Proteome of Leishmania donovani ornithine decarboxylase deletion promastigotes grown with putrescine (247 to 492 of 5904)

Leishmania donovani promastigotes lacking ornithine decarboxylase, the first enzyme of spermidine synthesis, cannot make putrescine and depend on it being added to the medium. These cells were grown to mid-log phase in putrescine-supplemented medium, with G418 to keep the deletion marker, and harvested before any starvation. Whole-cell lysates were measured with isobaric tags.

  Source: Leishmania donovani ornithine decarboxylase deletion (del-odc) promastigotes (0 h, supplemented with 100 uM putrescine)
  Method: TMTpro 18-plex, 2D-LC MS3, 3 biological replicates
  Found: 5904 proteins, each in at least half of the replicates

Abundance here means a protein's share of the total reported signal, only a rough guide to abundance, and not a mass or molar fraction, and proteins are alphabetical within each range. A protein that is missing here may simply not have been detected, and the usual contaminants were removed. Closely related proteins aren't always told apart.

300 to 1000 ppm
Uncharacterized protein (LDBPK_010480); Proteasome regulatory non-ATPase subunit 6, putative (LDBPK_020340); Uncharacterized protein (LDBPK_020520); ATP-dependent Clp protease subunit, heat shock protein 78 (HSP78), putative (LDBPK_020680); Long chain fatty Acyl CoA synthetase, putative (LDBPK_030220); Ribosomal protein L38, putative (LDBPK_030240); Arginine N-methyltransferase, putative (LDBPK_030580); Calcium-transporting ATPase (LDBPK_040010); Serine/threonine-protein phosphatase (LDBPK_050100); S-methyl-5'-thioadenosine phosphorylase (LDBPK_050830); Guanine nucleotide-binding protein subunit beta-like protein (LDBPK_060030); Peptidyl-prolyl cis-trans isomerase (LDBPK_060120); 5'-3' exonuclease, putative (LDBPK_060260); Damage-control phosphatase ARMT1-like metal-binding domain-containing protein (LDBPK_060640); Bifunctional dihydrofolate reductase-thymidylate synthase (LDBPK_060890); Protein disulfide isomerase (LDBPK_061090); ATP-dependent DEAD/H RNA helicase, putative (LDBPK_070130); Cytochrome c1, heme protein, mitochondrial, putative (LDBPK_070210); Uncharacterized protein (LDBPK_070710); Splicing factor ptsr1-like protein (LDBPK_071020); Cation-transporting ATPase, putative (LDBPK_071210); Superoxide dismutase (LDBPK_080300); Translation initiation factor-like protein (LDBPK_080570); DNA polymerase (LDBPK_080830); Uncharacterized protein (LDBPK_090120); Calmodulin (LDBPK_090970); Elongation factor-1 gamma (LDBPK_091020).
Eukaryotic translation initiation factor 2 subunit, putative (LDBPK_091130); AAA_11 domain-containing protein (LDBPK_091300); Paraflagellar rod component, putative (LDBPK_091390); Nucleolar protein, putative (LDBPK_100210); MIF4G domain-containing protein (LDBPK_101160); Proteasome subunit alpha type (LDBPK_110240); Cytochrome b5, putative (LDBPK_110490); 3-methylcrotonyl-CoA carboxylase 2 (LDBPK_110600); Uncharacterized protein (LDBPK_110820); 40S ribosomal protein S5 (LDBPK_110960); Lanosterol 14-alpha-demethylase, putative (LDBPK_111100); Protein transport protein Sec31, putative (LDBPK_111140); Isochorismatase domain-containing protein (LDBPK_120060); Protein kinase A regulatory subunit, putative (LDBPK_130160); Mitochondrial processing peptidase alpha subunit, putative (LDBPK_130760); C3H1-type domain-containing protein (LDBPK_130770); Proteasome regulatory ATPase subunit 2, putative (LDBPK_130990); Uncharacterized protein (LDBPK_131260); Proteasome subunit alpha type (LDBPK_140310); Immunodominant antigen, putative (LDBPK_140990); Uncharacterized protein (LDBPK_141300); Glutathione-S-transferase/glutaredoxin,putative (LDBPK_141580); Protein phosphatase 2C, putative (LDBPK_150170); Cyclic nucleotide-binding domain-containing protein (LDBPK_151170); Nucleolar RNA binding protein, putative (LDBPK_151430); Protein tyrosine phosphatase-like protein (LDBPK_160240); Uncharacterized protein (LDBPK_160530).
Aspartate carbamoyltransferase (LDBPK_160550); Flagellar calcium-binding protein, putative (LDBPK_160910); Cytochrome c, putative (LDBPK_161380); Uncharacterized protein (LDBPK_161500); Ysine decarboxylase-like protein (LDBPK_170880); RNA cytidine acetyltransferase (LDBPK_171350); Protein-serine/threonine phosphatase (LDBPK_180150); Protein kinase, putative (LDBPK_180270); Uncharacterized protein (LDBPK_180670); Citrate synthase (LDBPK_180700); Fibrillarin, putative (LDBPK_190090); Protein kinase, putative (LDBPK_190130); Kinesin-like protein (LDBPK_190250); Malate dehydrogenase (LDBPK_190710); Phenylalanyl-tRNA synthetase beta subunit (LDBPK_191010); Proteasome regulatory non-ATP-ase subunit, putative (LDBPK_191100); Uncharacterized protein (LDBPK_191150); Uncharacterized protein (LDBPK_191440); Cysteine peptidase A (CBA) (LDBPK_191460); Peptidylprolyl isomerase (LDBPK_191560); Inosine-5'-monophosphate dehydrogenase (LDBPK_191590); Vesicle-fusing ATPase (LDBPK_200820); Axoneme central apparatus protein, putative (LDBPK_201450); Mitochondrial processing peptidase alpha subunit, putative (LDBPK_210400); NTF2 domain-containing protein (LDBPK_210490); La RNA binding protein, putative (LDBPK_210600); Proteasome regulatory non-ATP-ase subunit 5, putative (LDBPK_210840).
Uncharacterized protein (LDBPK_211180); Intraflagellar transport protein 172, putative (LDBPK_211220); Proteasome subunit alpha type (LDBPK_212070); Cytochrome c oxidase subunit VI, putative (LDBPK_212080); Centromere/microtubule binding protein cbf5, putative (LDBPK_212130); Uncharacterized protein (LDBPK_220060); tRNA-binding domain-containing protein (LDBPK_220350); Proteasome regulatory ATPase subunit 5, putative (LDBPK_220490); NADH-cytochrome b5 reductase, putative (LDBPK_220590); Farnesyl pyrophosphate synthase (LDBPK_221210); 40S ribosomal protein L14, putative (LDBPK_221370); Uncharacterized protein (LDBPK_230090); Mannose-1-phosphate guanylyltransferase (LDBPK_230120); Endoribonuclease L-PSP (Pb5), putative (LDBPK_230220); Uncharacterized protein (LDBPK_230810); Cytosolic leucyl aminopeptidase (LDBPK_231120); Dynein heavy chain, putative (LDBPK_231570); Fer2_3 domain-containing protein (LDBPK_231680); Ankyrin/TPR repeat protein (LDBPK_240130); Uncharacterized protein (LDBPK_241630); Succinate dehydrogenase [ubiquinone] flavoprotein subunit, mitochondrial (LDBPK_241700); Uncharacterized protein (LDBPK_242060); 60S ribosomal protein L12, putative (LDBPK_242300); Electron transfer flavoprotein subunit beta (LDBPK_250120); Uncharacterized protein (LDBPK_250200); Uncharacterized protein (LDBPK_250550); Uncharacterized protein (LDBPK_250600).
Protein phosphatase, putative (LDBPK_250780); Uncharacterized protein (LDBPK_251680); Pyruvate dehydrogenase E1 component subunit beta (LDBPK_251790); 3-oxo-5-alpha-steroid 4-dehydrogenase, putative (LDBPK_251850); HpcH_HpaI domain-containing protein (LDBPK_252090); Serine/threonine-protein kinase, putative (LDBPK_252450); PUM-HD domain-containing protein (LDBPK_252470); Ribosome production factor 2 homolog (LDBPK_260020); Adenine phosphoribosyltransferase (LDBPK_260120); Aminopeptidase (LDBPK_260290); Methenyltetrahydrofolate cyclohydrolase (LDBPK_260310); Glutathione peroxidase (LDBPK_260780); Asparagine synthetase a, putative (LDBPK_260790); 60S ribosomal export protein NMD3 (LDBPK_260940); Dynein heavy chain, putative (LDBPK_261000); Prefoldin subunit 3 (LDBPK_261360); Proline dehydrogenase (LDBPK_261590); 40S ribosomal protein S33, putative (LDBPK_261610); Mitotubule-associated protein Gb4, putative (LDBPK_261950); Proteasome alpha 7 subunit, putative (LDBPK_270190); Uncharacterized protein (LDBPK_271100); Eukaryotic translation release factor, putative (LDBPK_271610); Dynein heavy chain, putative (LDBPK_271650); Trypanothione synthetase, putative (LDBPK_271770); Obg-like ATPase 1 (LDBPK_272260); Dynein heavy chain, putative (LDBPK_280650); RNA binding protein rbp16, putative (LDBPK_280900).
Ribonucleoside-diphosphate reductase (LDBPK_280980); p450 reductase, putative (LDBPK_281350); Replication protein A subunit (LDBPK_281940); CS domain-containing protein (LDBPK_282320); Dihydrolipoamide acetyltransferase component of pyruvate dehydrogenase complex (LDBPK_282600); Vacuolar proton pump subunit B (LDBPK_282610); Eukaryotic translation initiation factor, putative (LDBPK_282690); Acyl-CoA dehydrogenase, putative (LDBPK_282700); Coatomer subunit gamma (LDBPK_282820); Dynein heavy chain, putative (LDBPK_283110); Glutamate dehydrogenase (LDBPK_283140); FACT complex subunit (LDBPK_290020); Cysteine peptidase C (CPC) (LDBPK_290860); High mobility group protein homolog tdp-1, putative (LDBPK_290890); ADP ribosylation factor 3, putative (LDBPK_290950); FGE-sulfatase domain-containing protein (LDBPK_291030); Uncharacterized protein (LDBPK_291190); ATP-dependent Clp protease subunit, heat shock protein 100 (HSP100), putative (LDBPK_291360); Fumarate hydratase (LDBPK_292080); Rab GDP dissociation inhibitor (LDBPK_292270); Kinesin-like protein (LDBPK_300350); Uncharacterized protein (LDBPK_300580); Histidine--tRNA ligase (LDBPK_300650); GrpE protein homolog (LDBPK_300760); 4-methyl-5(Beta-hydroxyethyl)-thiazole monophosphate synthesis protein, putative (LDBPK_300800); Uncharacterized protein (LDBPK_301100); Pyridoxal kinase (LDBPK_301310).
Reticulon-like protein (LDBPK_302570); Eukaryotic translation initiation factor 3 subunit 7-like protein (LDBPK_303080); Valyl-tRNA synthetase (LDBPK_303170); 3-hydroxy-3-methylglutaryl coenzyme A reductase (LDBPK_303230); ATP synthase, epsilon chain, putative (LDBPK_303660); C3H1-type domain-containing protein (LDBPK_310090); Mevalonate kinase (LDBPK_310580); Uncharacterized protein (LDBPK_311050); Biotin/lipoate protein ligase-like protein (LDBPK_311070); RanBP2-type domain-containing protein (LDBPK_311230); Nucleosome assembly protein-like protein (LDBPK_311770); Succinyl-diaminopimelate desuccinylase-like protein (LDBPK_312060); Calreticulin (LDBPK_312670); DNA-directed RNA polymerase subunit (LDBPK_312680); Acetyl-CoA carboxylase (LDBPK_313080); Methylcrotonoyl-coa carboxylase biotinylated subunitprotein-like protein (LDBPK_313260); Nuclear_segregation_protein_putative/GeneDB:LmjF. 32.0020 (LDBPK_320020); Uncharacterized protein (LDBPK_320280); Uncharacterized protein (LDBPK_320360); Uncharacterized protein (LDBPK_320370); CTP:phosphoethanolamine cytidylyltransferase (LDBPK_320940); G5-interacting protein (LDBPK_321430); Uncharacterized protein (LDBPK_322280); CSN8_PSD8_EIF3K domain-containing protein (LDBPK_322330); Thiol-dependent reductase 1 (LDBPK_330260); Pumilio protein, putative (LDBPK_331210); Peptidyl-prolyl cis-trans isomerase (LDBPK_331730).
Succinyl-CoA:3-ketoacid-coenzyme A transferase (LDBPK_332470); Eukaryotic translation initiation factor 5B (LDBPK_332880); Uncharacterized protein (LDBPK_332940); Coatomer subunit beta' (LDBPK_333360); Uncharacterized protein (LDBPK_340010); Uncharacterized protein (LDBPK_340600); Asparagine--tRNA ligase (LDBPK_342110); Alba domain-containing protein (LDBPK_342410); RuvB-like helicase (LDBPK_342440); 40S ribosomal protein S19 protein, putative (LDBPK_342620); Regulatory subunit of protein kinase a-like protein (LDBPK_342680); H(+)-transporting two-sector ATPase (LDBPK_343460); Dynein heavy chain, putative (LDBPK_343690); Dynein heavy chain, putative (LDBPK_343990); Uncharacterized protein (LDBPK_344230); Uncharacterized protein (LDBPK_350100); 60S ribosomal protein L30 (LDBPK_350240); Proteasome activator protein pa26, putative (LDBPK_350770); Short chain dehydrogenase, putative (LDBPK_351230); Thioredoxin-like protein (LDBPK_351260); Ubiquitin-conjugating enzyme e2, putative (LDBPK_351310); Reiske iron-sulfur protein, putative (LDBPK_351540); Calcium motive P-type ATPase, putative (LDBPK_352080); Adenine aminohydrolase (LDBPK_352200); RNA-binding protein, putative (LDBPK_352240); 6-phosphogluconate dehydrogenase, decarboxylating (LDBPK_353390); Proteasome subunit beta (LDBPK_353880).
CS domain-containing protein (LDBPK_354540); Peptidyl-prolyl cis-trans isomerase (Cyclophilin-40), putative (LDBPK_354830); Isopentenyl-diphosphate delta-isomerase, putative (LDBPK_355300); Uncharacterized protein (LDBPK_355310); Polyadenylate-binding protein (LDBPK_355360); Leucine carboxyl methyltransferase 1 (LDBPK_360090); Eukaryotic translation initiation factor 3 subunit L (LDBPK_360270); Proteasome subunit beta (LDBPK_360340); N-acetyltransferase subunit Nat1, putative (LDBPK_361390); Translation elongation factor 1-beta, putative (LDBPK_361490); Proteasome subunit beta (LDBPK_361730); Phosphomannomutase (LDBPK_362070); Glyceraldehyde-3-phosphate dehydrogenase (LDBPK_362480); Tyrosine aminotransferase (LDBPK_362490); Methyltransferase (LDBPK_362510); Dihydrolipoamide acetyltransferase component of pyruvate dehydrogenase complex (LDBPK_362790); 14-3-3 protein-like protein (LDBPK_363360); Oxoglutarate dehydrogenase (succinyl-transferring) (LDBPK_363630); Eukaryotic translation initiation factor 3 subunit I (LDBPK_364070); Hs1vu complex proteolytic subunit-like (LDBPK_364180); Oxidoreductase, putative (LDBPK_364380); Leucine Rich repeat family protein (LDBPK_364440); Uncharacterized protein (LDBPK_365140); 40S ribosomal protein SA, putative (LDBPK_365240); 40S ribosomal protein SA, putative (LDBPK_365350); Kinesin motor domain-containing protein (LDBPK_365380); Branchpoint-bridging protein (LDBPK_365660).
2, 3-diketo-5-methylthio-1-phosphopentane phosphatase (LDBPK_366170); Chaperone protein DNAj, putative (LDBPK_366530); Prolyl endopeptidase (LDBPK_367060).